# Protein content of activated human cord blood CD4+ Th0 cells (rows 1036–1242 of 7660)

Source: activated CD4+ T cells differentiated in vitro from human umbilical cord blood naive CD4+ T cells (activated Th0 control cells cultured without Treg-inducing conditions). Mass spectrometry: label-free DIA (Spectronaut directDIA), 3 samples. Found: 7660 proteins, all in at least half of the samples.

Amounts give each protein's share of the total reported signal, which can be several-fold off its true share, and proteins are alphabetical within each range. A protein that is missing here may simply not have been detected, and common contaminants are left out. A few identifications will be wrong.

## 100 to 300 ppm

| gene | protein |
| --- | --- |
| ABCB7 | Iron-sulfur clusters transporter ABCB7, mitochondrial |
| CD3D | T-cell surface glycoprotein CD3 delta chain |
| HAX1 | HCLS1-associated protein X-1 |
| HPDL | 4-hydroxyphenylpyruvate dioxygenase-like protein |
| MRPS16 | Small ribosomal subunit protein bS16m |
| NIPSNAP2 | Protein NipSnap homolog 2 |
| RMDN3 | Regulator of microtubule dynamics protein 3 |
| SRSF11 | Serine/arginine-rich splicing factor 11 |

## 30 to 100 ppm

| gene | protein |
| --- | --- |
| ABT1 | Activator of basal transcription 1 |
| ACAA1 | 3-ketoacyl-CoA thiolase, peroxisomal |
| ACOT13 | Acyl-coenzyme A thioesterase 13 |
| ADNP | Activity-dependent neuroprotector homeobox protein |
| AGPAT5 | 1-acyl-sn-glycerol-3-phosphate acyltransferase epsilon |
| AHCY | Adenosylhomocysteinase |
| ANXA11 | Annexin A11 |
| AP2M1 | AP-2 complex subunit mu |
| APEX1 | DNA repair nuclease/redox regulator APEX1 |
| APOO | MICOS complex subunit MIC26 |
| ARHGEF1 | Rho guanine nucleotide exchange factor 1 |
| ARPC2 | Actin-related protein 2/3 complex subunit 2 |
| ATAD3B | ATPase family AAA domain-containing protein 3B |
| ATL3 | Atlastin-3 |
| ATP13A1 | Endoplasmic reticulum transmembrane helix translocase |
| ATP6V0D1 | V-type proton ATPase subunit d 1 |
| B3GAT3 | Galactosylgalactosylxylosylprotein 3-beta-glucuronosyltransferase 3 |
| BNIP1 | Vesicle transport protein SEC20 |
| BUB1B | Mitotic checkpoint serine/threonine-protein kinase BUB1 beta |
| CAND1 | Cullin-associated NEDD8-dissociated protein 1 |
| CAPZB | F-actin-capping protein subunit beta |
| CCDC51 | Mitochondrial potassium channel |
| CCT5 | T-complex protein 1 subunit epsilon |
| CD38 | ADP-ribosyl cyclase/cyclic ADP-ribose hydrolase 1 |
| CDC40 | Pre-mRNA-processing factor 17 |
| CDIPT | CDP-diacylglycerol--inositol 3-phosphatidyltransferase |
| CDK11B | Cyclin-dependent kinase 11B |
| CHAMP1 | Chromosome alignment-maintaining phosphoprotein 1 |
| CHD1 | Chromodomain-helicase-DNA-binding protein 1 |
| CKAP4 | Cytoskeleton-associated protein 4 |
| CLPB | Mitochondrial disaggregase |
| CLPP | ATP-dependent Clp protease proteolytic subunit, mitochondrial |
| CLPX | ATP-dependent clpX-like chaperone, mitochondrial |
| COMTD1 | Catechol O-methyltransferase domain-containing protein 1 |
| COX7C | Cytochrome c oxidase subunit 7C, mitochondrial |
| CPSF1 | Cleavage and polyadenylation specificity factor subunit 1 |
| CPSF3 | Cleavage and polyadenylation specificity factor subunit 3 |
| CPSF6 | Cleavage and polyadenylation specificity factor subunit 6 |
| CRNKL1 | Crooked neck-like protein 1 |
| CSE1L | Exportin-2 |
| CSNK2B | Casein kinase II subunit beta |
| CTNNBL1 | Beta-catenin-like protein 1 |
| CYBC1 | Cytochrome b-245 chaperone 1 |
| DAP3 | Small ribosomal subunit protein mS29 |
| DARS2 | Aspartate--tRNA ligase, mitochondrial |
| DDRGK1 | DDRGK domain-containing protein 1 |
| DDX10 | Probable ATP-dependent RNA helicase DDX10 |
| DDX51 | ATP-dependent RNA helicase DDX51 |
| DDX54 | ATP-dependent RNA helicase DDX54 |
| DHODH | Dihydroorotate dehydrogenase (quinone), mitochondrial |
| DNAJC11 | DnaJ homolog subfamily C member 11 |
| DNAJC19 | Mitochondrial import inner membrane translocase subunit TIM14 |
| DNAJC8 | DnaJ homolog subfamily C member 8 |
| DPF2 | Zinc finger protein ubi-d4 |
| ECHS1 | Enoyl-CoA hydratase, mitochondrial |
| ECI1 | Enoyl-CoA delta isomerase 1, mitochondrial |
| EDC4 | Enhancer of mRNA-decapping protein 4 |
| ELOVL1 | Very long chain fatty acid elongase 1 |
| EMC6 | ER membrane protein complex subunit 6 |
| EP400 | E1A-binding protein p400 |
| ERP44 | Endoplasmic reticulum resident protein 44 |
| EXOSC2 | Exosome complex component RRP4 |
| EXOSC9 | Exosome complex component RRP45 |
| FAM136A | Protein FAM136A |
| FCF1 | rRNA-processing protein FCF1 homolog |
| FRG1 | Protein FRG1 |
| GALNT2 | Polypeptide N-acetylgalactosaminyltransferase 2 |
| GARS1 | Glycine--tRNA ligase |
| GATAD2B | Transcriptional repressor p66-beta |
| GET3 | ATPase GET3 |
| GK | Glycerol kinase |
| GOLGA2 | Golgin subfamily A member 2 |
| GOSR1 | Golgi SNAP receptor complex member 1 |
| HELLS | Lymphoid-specific helicase |
| HK2 | Hexokinase-2 |
| HLA-E | HLA class I histocompatibility antigen, alpha chain E |
| HLA-H | Putative HLA class I histocompatibility antigen, alpha chain H |
| HPCAL1 | Hippocalcin-like protein 1 |
| HTRA2 | Serine protease HTRA2, mitochondrial |
| ICAM3 | Intercellular adhesion molecule 3 |
| IDH3B | Isocitrate dehydrogenase [NAD] subunit beta, mitochondrial |
| IRF4 | Interferon regulatory factor 4 |
| ISY1 | Pre-mRNA-splicing factor ISY1 homolog |
| KARS1 | Lysine--tRNA ligase |
| KIF2A | Kinesin-like protein KIF2A |
| KPNA4 | Importin subunit alpha-3 |
| KTN1 | Kinectin |
| LACTB | Serine beta-lactamase-like protein LACTB, mitochondrial |
| LAP3 | Cytosol aminopeptidase |
| LDAH | Lipid droplet-associated hydrolase |
| LEMD2 | LEM domain-containing protein 2 |
| LRRC8C | Volume-regulated anion channel subunit LRRC8C |
| LSG1 | Large subunit GTPase 1 homolog |
| LSM2 | U6 snRNA-associated Sm-like protein LSm2 |
| LYPLA1 | Acyl-protein thioesterase 1 |
| MAIP1 | m-AAA protease-interacting protein 1, mitochondrial |
| MARS1 | Methionine--tRNA ligase, cytoplasmic |
| MED16 | Mediator of RNA polymerase II transcription subunit 16 |
| MFAP1 | Microfibrillar-associated protein 1 |
| MPHOSPH10 | U3 small nucleolar ribonucleoprotein protein MPP10 |
| MRPL14 | Large ribosomal subunit protein uL14m |
| MRPL15 | Large ribosomal subunit protein uL15m |
| MRPL23 | Large ribosomal subunit protein uL23m |
| MRPL37 | Large ribosomal subunit protein mL37 |
| MRPL58 | Large ribosomal subunit protein mL62 |
| MRPS27 | Small ribosomal subunit protein mS27 |
| MRPS31 | Small ribosomal subunit protein mS31 |
| MRTO4 | mRNA turnover protein 4 homolog |
| MSMO1 | Methylsterol monooxygenase 1 |
| MTCH1 | Mitochondrial carrier homolog 1 |
| MTX2 | Metaxin-2 |
| NAP1L1 | Nucleosome assembly protein 1-like 1 |
| NDC1 | Nucleoporin NDC1 |
| NDUFA6 | NADH dehydrogenase [ubiquinone] 1 alpha subcomplex subunit 6 |
| NDUFAF3 | NADH dehydrogenase [ubiquinone] 1 alpha subcomplex assembly factor 3 |
| NDUFAF4 | NADH dehydrogenase [ubiquinone] 1 alpha subcomplex assembly factor 4 |
| NDUFB3 | NADH dehydrogenase [ubiquinone] 1 beta subcomplex subunit 3 |
| NDUFB9 | NADH dehydrogenase [ubiquinone] 1 beta subcomplex subunit 9 |
| NIFK | MKI67 FHA domain-interacting nucleolar phosphoprotein |
| NIPBL | Nipped-B-like protein |
| NOC4L | Nucleolar complex protein 4 homolog |
| NOP10 | H/ACA ribonucleoprotein complex subunit 3 |
| NRM | Nurim |
| NUCB1 | Nucleobindin-1 |
| NUP214 | Nuclear pore complex protein Nup214 |
| OAS2 | 2'-5'-oligoadenylate synthase 2 |
| OAT | Ornithine aminotransferase, mitochondrial |
| OPA1 | Dynamin-like GTPase OPA1, mitochondrial |
| ORMDL1 | ORM1-like protein 1 |
| OSTC | Oligosaccharyltransferase complex subunit OSTC |
| PAM16 | Mitochondrial import inner membrane translocase subunit TIM16 |
| PDS5B | Sister chromatid cohesion protein PDS5 homolog B |
| PHF6 | PHD finger protein 6 |
| PLGRKT | Plasminogen receptor (KT) |
| PMPCB | Mitochondrial-processing peptidase subunit beta |
| PNPT1 | Polyribonucleotide nucleotidyltransferase 1, mitochondrial |
| POGZ | Pogo transposable element with ZNF domain |
| POLR2C | DNA-directed RNA polymerase II subunit RPB3 |
| POLR2E | DNA-directed RNA polymerases I, II, and III subunit RPABC1 |
| PRKCB | Protein kinase C beta type |
| PRMT1 | Protein arginine N-methyltransferase 1 |
| PRPF4 | U4/U6 small nuclear ribonucleoprotein Prp4 |
| PSMA4 | Proteasome subunit alpha type-4 |
| PSME1 | Proteasome activator complex subunit 1 |
| PTBP3 | Polypyrimidine tract-binding protein 3 |
| RAB43 | Ras-related protein Rab-43 |
| RBM28 | RNA-binding protein 28 |
| RBM34 | RNA-binding protein 34 |
| REXO4 | RNA exonuclease 4 |
| RPA2 | Replication protein A 32 kDa subunit |
| RPL22L1 | Ribosomal protein eL22-like |
| RPRD1B | Regulation of nuclear pre-mRNA domain-containing protein 1B |
| RPS5 | Small ribosomal subunit protein uS7 |
| RRAS2 | Ras-related protein R-Ras2 |
| RRP8 | Ribosomal RNA-processing protein 8 |
| RTN3 | Reticulon-3 |
| SCAF11 | Protein SCAF11 |
| SCAMP3 | Secretory carrier-associated membrane protein 3 |
| SEC62 | Translocation protein SEC62 |
| SEH1L | Nucleoporin SEH1 |
| SENP3 | Sentrin-specific protease 3 |
| SMARCA4 | SWI/SNF-related matrix-associated actin-dependent regulator of chromatin subfamily A member 4 |
| SMARCC2 | SWI/SNF complex subunit SMARCC2 |
| SMARCD2 | SWI/SNF-related matrix-associated actin-dependent regulator of chromatin subfamily D member 2 |
| SPTLC1 | Serine palmitoyltransferase 1 |
| SRSF5 | Serine/arginine-rich splicing factor 5 |
| STIM1 | Stromal interaction molecule 1 |
| STRBP | Spermatid perinuclear RNA-binding protein |
| STRN | Striatin |
| SUCLA2 | Succinate--CoA ligase [ADP-forming] subunit beta, mitochondrial |
| SUPT6H | Transcription elongation factor SPT6 |
| SUZ12 | Polycomb protein SUZ12 |
| SYPL1 | Synaptophysin-like protein 1 |
| TAF15 | TATA-binding protein-associated factor 2N |
| TCP1 | T-complex protein 1 subunit alpha |
| THOC7 | THO complex subunit 7 |
| TIMM23 | Mitochondrial import inner membrane translocase subunit Tim23 |
| TIMM9 | Mitochondrial import inner membrane translocase subunit Tim9 |
| TM9SF4 | Transmembrane 9 superfamily member 4 |
| TMED4 | Transmembrane emp24 domain-containing protein 4 |
| TMEM160 | Transmembrane protein 160 |
| TMEM214 | Transmembrane protein 214 |
| TMEM258 | Dolichyl-diphosphooligosaccharide--protein glycosyltransferase subunit TMEM258 |
| TMEM97 | Sigma intracellular receptor 2 |
| TMX2 | Thioredoxin-related transmembrane protein 2 |
| TOMM5 | Mitochondrial import receptor subunit TOM5 homolog |
| TPP1 | Tripeptidyl-peptidase 1 |
| TPX2 | Targeting protein for Xklp2 |
| TRMT10C | tRNA methyltransferase 10 homolog C |
| UQCRH | Cytochrome b-c1 complex subunit 6, mitochondrial |
| URB1 | Nucleolar pre-ribosomal-associated protein 1 |
| URB2 | Unhealthy ribosome biogenesis protein 2 homolog |
| VAT1 | Synaptic vesicle membrane protein VAT-1 homolog |
| WDR75 | WD repeat-containing protein 75 |
| XPO1 | Exportin-1 |
| YLPM1 | YLP motif-containing protein 1 |
| YWHAB | 14-3-3 protein beta/alpha |
| ZC3H14 | Zinc finger CCCH domain-containing protein 14 |
| ZNF207 | BUB3-interacting and GLEBS motif-containing protein ZNF207 |